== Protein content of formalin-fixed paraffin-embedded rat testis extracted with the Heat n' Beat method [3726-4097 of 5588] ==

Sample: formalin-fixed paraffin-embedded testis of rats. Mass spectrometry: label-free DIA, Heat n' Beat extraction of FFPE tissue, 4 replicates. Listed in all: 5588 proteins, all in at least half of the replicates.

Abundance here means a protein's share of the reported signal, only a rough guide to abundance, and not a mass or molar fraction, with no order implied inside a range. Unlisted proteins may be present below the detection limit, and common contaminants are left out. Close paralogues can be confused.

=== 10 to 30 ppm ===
- A0JPQ1 (Uncharacterized protein C7orf57 homolog)
- Aars2 (Alanine--tRNA ligase, mitochondrial)
- Abca17 (ATP-binding cassette sub-family A member 17)
- Abi1 (Abl interactor 1)
- Acadsb (Short/branched chain specific acyl-CoA dehydrogenase, mitochondrial)
- Acp2 (Lysosomal acid phosphatase)
- Actrt1 (Actin-related protein T1)
- Adgb (Androglobin)
- Afg2a (AFG2 AAA ATPase homolog A)
- Agk (Acylglycerol kinase, mitochondrial)
- Akap8 (A-kinase anchor protein 8)
- Aldh5a1 (Succinate-semialdehyde dehydrogenase, mitochondrial)
- Alkbh5 (RNA demethylase ALKBH5)
- Amfr (E3 ubiquitin-protein ligase AMFR)
- Ap1s1
- Apba1 (Amyloid-beta A4 precursor protein-binding family A member 1)
- Apob
- Aptx (Aprataxin)
- Arhgef12 (Rho guanine nucleotide exchange factor 12)
- Armc9 (LisH domain-containing protein ARMC9)
- Arsb (Arylsulfatase B)
- Ash2l (ASH2 like histone lysine methyltransferase complex subunit)
- Ate1 (Arginyl-tRNA--protein transferase 1)
- Atxn2 (Ataxin 2)
- Baz1b (Tyrosine-protein kinase BAZ1B)
- Bbs9 (Bardet-Biedl syndrome 9)
- Bcl2l1 (Bcl-2-like protein 1)
- Bloc1s1 (Biogenesis of lysosome-related organelles complex 1 subunit 1)
- Bloc1s4 (Biogenesis of lysosomal organelles complex 1 subunit 4)
- Bloc1s6 (Biogenesis of lysosome-related organelles complex 1 subunit 6)
- Bltp3b (Bridge-like lipid transfer protein family member 3B)
- Bmp2k (BMP-2 inducible kinase)
- Bop1 (Ribosome biogenesis protein BOP1)
- Braf (non-specific serine/threonine protein kinase)
- Btrc (Beta-transducin repeat containing E3 ubiquitin protein ligase)
- Bzw2 (eIF5-mimic protein 1)
- C2cd6 (C2 calcium dependent domain containing 6)
- C5h1orf50 (Similar to human chromosome 1 open reading frame 50)
- Ca5b (Carbonic anhydrase 5B, mitochondrial)
- Cabcoco1 (Ciliary associated calcium binding coiled-coil 1)
- Camsap3 (Calmodulin regulated spectrin-associated protein family, member 3)
- Capn2 (Calpain-2 catalytic subunit)
- Cavin2 (Caveolae-associated protein 2)
- Cbr3 (Carbonyl reductase [NADPH] 3)
- Ccdc115 (Vacuolar ATPase assembly protein VMA22)
- Ccdc181 (Coiled-coil domain-containing protein 181)
- Ccdc186 (Coiled-coil domain containing 186)
- Ccdc22 (Coiled-coil domain-containing protein 22)
- Ccdc33 (Coiled-coil domain-containing protein 33)
- Ccdc40 (Coiled-coil domain 40 molecular ruler complex subunit)
- Ccdc43 (Coiled-coil domain-containing protein 43)
- Ccdc65 (Dynein regulatory complex subunit 2)
- Ccdc88a (Coiled coil domain containing 88A)
- Ccdc93 (Coiled-coil domain-containing protein 93)
- Ccdc97 (Coiled-coil domain containing 97)
- Ccz1 (CCZ1 homolog, vacuolar protein trafficking and biogenesis associated)
- Cd38 (ADP-ribosyl cyclase/cyclic ADP-ribose hydrolase 1)
- Cdkn1b (Cyclin-dependent kinase inhibitor 1B)
- Cds1 (Phosphatidate cytidylyltransferase 1)
- Cep112 (Centrosomal protein 112)
- Cep85l (Centrosomal protein 85-like)
- Cetn3 (Centrin-3)
- Cfap251 (Cilia and flagella associated protein 251)
- Cfap45 (Cilia- and flagella-associated protein 45)
- Cfap57 (Cilia and flagella associated protein 57)
- Chmp6 (Charged multivesicular body protein 6)
- Cisd2 (CDGSH iron sulfur domain 2)
- Clcc1 (Chloride channel CLIC-like protein 1)
- Clk3 (Dual specificity protein kinase CLK3)
- Cnot10 (CCR4-NOT transcription complex subunit 10)
- Cnot7
- Cnot9 (CCR4-NOT transcription complex subunit 9)
- Coa3 (Cytochrome c oxidase assembly factor 3)
- Coil (Coilin)
- Col10a1 (Collagen type X alpha 1 chain)
- Col4a5 (Collagen type IV alpha 5 chain)
- Commd7 (COMM domain containing 7)
- Coq7 (NADPH-dependent 3-demethoxyubiquinone 3-hydroxylase, mitochondrial)
- Cspg4 (Chondroitin sulfate proteoglycan 4)
- Cst9l (Cystatin 9-like)
- Cwc15 (Spliceosome-associated protein CWC15 homolog)
- Cyp51a1 (Lanosterol 14-alpha demethylase)
- Dcaf1 (DDB1 and CUL4 associated factor 1)
- Dcun1d1
- Ddc (Aromatic-L-amino-acid decarboxylase)
- Dennd4c (DENN domain containing 4C)
- Dhx58 (RNA helicase)
- Dmd (Dystrophin)
- Dnai1 (Dynein axonemal intermediate chain 1)
- Dohh (Deoxyhypusine hydroxylase)
- Donson (DNA replication fork stabilization factor DONSON)
- Dot1l (Histone-lysine N-methyltransferase, H3 lysine-79 specific)
- Dpf2 (Double PHD fingers 2)
- Dpm1 (Dolichol-phosphate mannosyltransferase subunit 1)
- Dysf (Dysferlin)
- Ehbp1l1 (EH domain binding protein 1-like 1)
- Elapor1 (Endosome-lysosome associated apoptosis and autophagy regulator 1)
- Elavl2 (ELAV-like protein 2)
- Elp3
- Emc7 (Endoplasmic reticulum membrane protein complex subunit 7)
- Emd (Emerin)
- ENSRNOG00000065905
- ENSRNOG00000066901 (Histone H2B)
- Entpd1 (Ectonucleoside triphosphate diphosphohydrolase 1)
- Ephx2 (Bifunctional epoxide hydrolase 2)
- Eps8l2 (Epidermal growth factor receptor kinase substrate 8-like protein 2)
- Ercc3 (General transcription and DNA repair factor IIH helicase/translocase subunit XPB)
- Ergic3 (Endoplasmic reticulum-Golgi intermediate compartment protein)
- Exoc1 (Exocyst complex component 1)
- Exoc7 (Exocyst complex component 7)
- F13a1 (Coagulation factor XIII A chain)
- Fads1 (Acyl-CoA (8-3)-desaturase)
- Fads2 (Acyl-CoA 6-desaturase)
- Fam170a (Family with sequence similarity 170, member A)
- Fech (Ferrochelatase)
- Fibp (FGF1 intracellular binding protein)
- Flot1 (Flotillin-1)
- Flot2 (Flotillin-2)
- Fndc8 (Fibronectin type III domain containing 8)
- Focad (Focadhesin)
- Fsip2 (Fibrous sheath-interacting protein 2)
- Gadd45gip1 (Large ribosomal subunit protein mL64)
- Galk2 (N-acetylgalactosamine kinase)
- Gas2l1
- Gc
- Gga1
- Ggnbp2 (Gametogenetin-binding protein 2)
- Gimap1
- Glg1 (Golgi apparatus protein 1)
- Glmn (Glomulin, FKBP associated protein)
- Glrx5 (Glutaredoxin-related protein 5, mitochondrial)
- Gmppa (Mannose-1-phosphate guanylyltransferase regulatory subunit alpha)
- Golga1 (Golgin subfamily A member 1)
- Gpd1l3 (Glycerol-3-phosphate dehydrogenase [NAD(+)])
- Gpkow (G-patch domain and KOW motifs-containing protein)
- Gpn1 (GPN-loop GTPase)
- Gripap1 (GRIP1-associated protein 1)
- Grwd1 (Glutamate-rich WD repeat-containing protein 1)
- Gtf2e2 (Transcription initiation factor IIE subunit beta)
- Gtf2h2
- Gtsf1l (Gametocyte specific factor 1-like)
- H6pd
- Hdhd3
- Hipk4 (Homeodomain-interacting protein kinase 4)
- Hmbs (Porphobilinogen deaminase)
- Hmga1 (High mobility group protein HMG-I/HMG-Y)
- Hopx (Homeodomain-only protein)
- Hpf1 (Histone PARylation factor 1)
- Hs1bp3 (HCLS1 binding protein 3)
- Htra2 (Serine protease HTRA2, mitochondrial)
- Hydin (Hydin, axonemal central pair apparatus protein)
- Igf2bp3 (Insulin-like growth factor 2 mRNA binding protein 3)
- Ik (Protein Red)
- Inpp5a (Inositol polyphosphate-5-phosphatase A)
- Ints14 (Integrator complex subunit 14)
- Ipo13 (Importin-13)
- Iqcd (Dynein regulatory complex protein 10)
- Isoc2 (Isochorismatase domain-containing protein 2)
- Itga1 (Integrin alpha-1)
- Izumo1 (Izumo sperm-egg fusion protein 1)
- Kank3 (KN motif and ankyrin repeat domains 3)
- Kcmf1 (E3 ubiquitin-protein ligase KCMF1)
- Kif17 (Kinesin family member 17)
- Kif21a (Kinesin family member 21A)
- Klc3 (Kinesin light chain 3)
- Lamtor2 (Late endosomal/lysosomal adaptor, MAPK and MTOR activator 2)
- Lcn12
- Lemd3 (Inner nuclear membrane protein Man1)
- Lima1 (LIM domain and actin-binding protein 1)
- Limch1 (LIM and calponin homology domains 1)
- Lims1 (LIM and senescent cell antigen-like-containing domain protein)
- LOC100911047 (X-linked lymphocyte-regulated protein 3A-like)
- LOC687707
- Lrch4 (Leucine-rich repeat and calponin homology domain-containing protein 4)
- Lrrc49 (Leucine-rich repeat-containing protein 49)
- Luc7l
- Manba (Beta-mannosidase)
- Map2k1 (Dual specificity mitogen-activated protein kinase kinase 1)
- Mapk1ip1l (MAPK-interacting and spindle-stabilizing protein-like)
- Mapk7 (Mitogen-activated protein kinase 7)
- Mcts1 (Malignant T-cell-amplified sequence 1)
- Mipep (Mitochondrial intermediate peptidase)
- Mlst8 (Target of rapamycin complex subunit LST8)
- Morf4l1 (Mortality factor 4-like protein 1)
- Mpc2 (Mitochondrial pyruvate carrier 2)
- Mrc2 (C-type mannose receptor 2)
- Mrpl10 (Large ribosomal subunit protein uL10m)
- Mrpl41 (Large ribosomal subunit protein mL41)
- Mrpl49 (Large ribosomal subunit protein mL49)
- Mrpl54 (Large ribosomal subunit protein mL54)
- Mrps35 (Mitochondrial ribosomal protein S35)
- Mrps7 (Small ribosomal subunit protein uS7m)
- Mrto4 (Ribosome assembly factor mrt4)
- Msi2 (RNA-binding protein Musashi homolog 2)
- Mtch1 (Mitochondrial carrier homolog 1)
- Mtfr1l (Mitochondrial fission regulator 1-like)
- Mtr (Methionine synthase)
- Myadm (Myeloid-associated differentiation marker)
- Mycbpap (MYCBP-associated protein)
- Myo5b (Myosin Vb)
- Myo9b (Unconventional myosin-IXb)
- Naa40
- Nat2 (arylamine N-acetyltransferase)
- Nckap1 (Nck-associated protein 1)
- Ndufa8 (NADH dehydrogenase [ubiquinone] 1 alpha subcomplex subunit 8)
- Ndufs6 (NADH dehydrogenase [ubiquinone] iron-sulfur protein 6, mitochondrial)
- Nectin3
- Nfxl1 (Nuclear transcription factor, X-box binding-like 1)
- Nhlrc3
- Niban2 (Protein Niban 2)
- Nipbl (Nipped-B protein)
- Nisch (Nischarin)
- Nop9 (NOP9 nucleolar protein)
- Nub1 (NEDD8 ultimate buster 1)
- Nudt21 (Cleavage and polyadenylation specificity factor subunit 5)
- Nup155 (Nuclear pore complex protein Nup155)
- Nup37 (Nucleoporin Nup37)
- Nup43 (LOC683983 protein)
- Nup54 (Nuclear pore complex protein Nup54)
- Nutm1 (NUT midline carcinoma, family member 1)
- Oard1
- Ogdhl (2-oxoglutarate dehydrogenase-like, mitochondrial)
- Ogt
- Otulin (ubiquitinyl hydrolase 1)
- Pacrg (Parkin coregulated)
- Paf1 (RNA polymerase II-associated factor 1 homolog)
- Parp12 (Protein mono-ADP-ribosyltransferase PARP12)
- Pck2 (phosphoenolpyruvate carboxykinase (GTP))
- Pcnt (Pericentrin)
- Pcyox1l
- Pde12 (2',5'-phosphodiesterase 12)
- Pds5a (Sister chromatid cohesion protein PDS5 homolog A)
- Pex5 (Peroxisomal targeting signal 1 receptor)
- Phactr4 (Phosphatase and actin regulator 4)
- Phf2 (GRC5)
- Phlpp1 (PH domain leucine-rich repeat protein phosphatase 1)
- Phospho1 (Phosphoethanolamine/phosphocholine phosphatase)
- Pick1 (PRKCA-binding protein)
- Pigk (GPI-anchor transamidase)
- Pip4p2 (Type 2 phosphatidylinositol 4,5-bisphosphate 4-phosphatase)
- Plcd1
- Plcg1 (1-phosphatidylinositol 4,5-bisphosphate phosphodiesterase gamma)
- Plcg2 (1-phosphatidylinositol 4,5-bisphosphate phosphodiesterase gamma-2)
- Plekha7 (Pleckstrin homology domain containing A7)
- Plin2 (Perilipin)
- Pls3 (Plastin-3)
- Plxna1 (Plexin-A1)
- Pnpt1 (polyribonucleotide nucleotidyltransferase)
- Polr1d (DNA-directed RNA polymerases I and III subunit RPAC2)
- Ppfia1 (PTPRF interacting protein alpha 1)
- Ppp1r9a (Protein phosphatase 1, regulatory subunit 9A)
- Ppp4r3a (SMEK homolog 1)
- Prc1 (Protein regulator of cytokinesis 1)
- Prune2
- Psmc3ip (Homologous-pairing protein 2 homolog)
- Ptbp3 (Polypyrimidine tract-binding protein 3)
- Ptp4a2 (Protein tyrosine phosphatase type IVA 2)
- Qrsl1 (Glutamyl-tRNA(Gln) amidotransferase subunit A, mitochondrial)
- Rab6a (Ras-related protein Rab-6A)
- Rabggta (Geranylgeranyl transferase type-2 subunit alpha)
- Rabif (Guanine nucleotide exchange factor MSS4)
- Ralbp1 (RalA-binding protein 1)
- Ralgapb (Ral GTPase activating protein non-catalytic subunit beta)
- Ranbp10 (RAN binding protein 10)
- Ranbp17 (RAN binding protein 17)
- Rbbp6 (RB binding protein 6, ubiquitin ligase)
- Rbm44 (RNA-binding protein 44)
- Reep2 (Receptor expression-enhancing protein)
- Reps2 (RALBP1 associated Eps domain containing 2)
- Retreg1
- Rhox8
- Rlig1 (RNA ligase 1)
- Rnf20
- Rnf40 (E3 ubiquitin-protein ligase BRE1B)
- Rps6ka5 (Ribosomal protein S6 kinase)
- Rtn1 (Reticulon-1)
- Rtn3 (Reticulon)
- S100a10 (Protein S100-A10)
- Samd4a (Protein Smaug homolog 1)
- Sars2 (Serine--tRNA ligase, mitochondrial)
- Scamp3 (Secretory carrier-associated membrane protein)
- Scly (Selenocysteine lyase)
- Sec24d (SEC24 homolog D, COPII coat complex component)
- Sec61a2 (SEC61 translocon subunit alpha 2)
- Sec62 (Translocation protein SEC62)
- Serpina3m (Serpin family A member 3M)
- Serpina3n (Serine protease inhibitor A3N)
- Serpinf1
- Sh3bgrl2 (SH3 domain-binding glutamic acid-rich-like protein)
- Sh3gl2 (Endophilin-A1)
- Shbg (Sex hormone-binding globulin)
- Siglec1 (Sialoadhesin)
- Slc11a2 (Solute carrier family 11 member 2)
- Slc12a9 (Solute carrier family 12 member 9)
- Slc16a7 (Monocarboxylate transporter 2)
- Slc22a5 (Organic cation/carnitine transporter 2)
- Slc25a10 (Mitochondrial dicarboxylate carrier)
- Slc25a30 (Kidney mitochondrial carrier protein 1)
- Slc30a9 (Proton-coupled zinc antiporter SLC30A9, mitochondrial)
- Slc41a3 (Solute carrier family 41 member)
- Slfn5 (Schlafen family member 5)
- Smc1a (Structural maintenance of chromosomes protein 1A)
- Smndc1 (Survival of motor neuron-related-splicing factor 30)
- Smpd2 (Sphingomyelin phosphodiesterase 2)
- Smptb (Polypyrimidine tract-binding protein)
- Smyd4 (Protein-lysine N-methyltransferase SMYD4)
- Sowahc (Sosondowah ankyrin repeat domain family member C)
- Spag4 (Sperm associated antigen 4)
- Spag6 (Sperm-associated antigen 6)
- Spag7 (Sperm-associated antigen 7)
- Spata21 (Spermatogenesis-associated protein 21)
- Spatc1l (Lanosterol synthase)
- Spem3 (SPEM family member 3)
- Srl (Sarcalumenin)
- Srpra
- Stk36 (non-specific serine/threonine protein kinase)
- Strn3 (Striatin-3)
- Stx17 (Syntaxin-17)
- Stx4 (Syntaxin 4)
- Sun1 (Sad1 and UNC84 domain containing 1)
- Supv3l1 (ATP-dependent RNA helicase SUPV3L1, mitochondrial)
- Surf1
- Susd2 (Sushi domain containing 2)
- Svip (Small VCP/p97-interacting protein)
- Swi5 (DNA repair protein SWI5 homolog)
- Sycp1 (Synaptonemal complex protein 1)
- Synrg (Synergin gamma)
- Taf6 (Transcription initiation factor TFIID subunit 6)
- Tatdn3 (TatD DNase domain containing 3)
- Tbc1d13 (TBC1 domain family member 13)
- Tbc1d23 (TBC1 domain family member 23)
- Tbl1x (TBL1X/Y related 1)
- Tdrd3 (Tudor domain-containing protein 3)
- Tdrd5 (Tudor domain-containing protein 5)
- Tgfb1i1 (Transforming growth factor beta-1-induced transcript 1 protein)
- Thoc5 (THO complex subunit 5 homolog)
- Timm17b (Translocase of inner mitochondrial membrane 17b)
- Tmco1 (Calcium load-activated calcium channel)
- Tmt1a (Thiol methyltransferase 1A)
- Tpd52l1 (TPD52 like 1)
- Tpmt (Thiopurine S-methyltransferase)
- Tprn (Taperin)
- Ttc27 (Tetratricopeptide repeat protein 27)
- Ttc39b (Tetratricopeptide repeat protein 39B)
- Txn2 (Thioredoxin, mitochondrial)
- Txnl4a (Thioredoxin-like protein)
- Uaca (Uveal autoantigen with coiled-coil domains and ankyrin repeats)
- Ube2h (Ubiquitin-conjugating enzyme E2 H)
- Ubr7 (Putative E3 ubiquitin-protein ligase UBR7)
- Upf2 (UPF2, regulator of nonsense mediated mRNA decay)
- Uros (Uroporphyrinogen III synthase)
- Usp25 (Ubiquitin carboxyl-terminal hydrolase 25)
- Usp32 (Ubiquitin carboxyl-terminal hydrolase 32)
- Usp42 (Ubiquitin carboxyl-terminal hydrolase 42)
- Uvrag (UV radiation resistance associated)
- Vac14 (Protein VAC14 homolog)
- Vcam1 (Vascular cell adhesion protein 1)
- Vps26c (VPS26 endosomal protein sorting factor C)
- Vps37c (VPS37C subunit of ESCRT-I)
- Vps45 (Vacuolar protein sorting-associated protein 45)
- Vti1a (Vesicle transport through interaction with t-SNAREs homolog 1A)
- Vwa1 (von Willebrand factor A domain-containing protein 1)
- Vwf (von Willebrand factor)
- Wapl (Wings apart-like protein homolog)
- Wdr13 (WD repeat domain 13)
- Wdr7 (WD repeat-containing protein 7)
- Wipf3 (WAS/WASL-interacting protein family member 3)
- Wnk3 (Serine/threonine-protein kinase WNK3)
- Xpot (Exportin-T)
- Yod1 (Ubiquitin thioesterase OTU1)
- Ypel5
- Zwint (Outer kinetochore KNL1 complex subunit ZWINT)